# ENDOD1, Endonuclease domain containing 1, Canis lupus

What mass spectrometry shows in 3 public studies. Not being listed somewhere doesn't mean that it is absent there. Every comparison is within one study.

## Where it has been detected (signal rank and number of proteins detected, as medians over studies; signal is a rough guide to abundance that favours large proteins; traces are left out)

* endothelial colony-forming cells | rank 1200 of 7200 (1 study)
* mammary tumor | rank 1400 of 2000 (1 study)

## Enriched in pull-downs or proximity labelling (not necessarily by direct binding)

* claudin 18.2 pull-down vs GFP alone [anti-GFP pull-downs from MDCK-C7 cells expressing tagged human claudins or GFP]: 2.4-fold (n=4)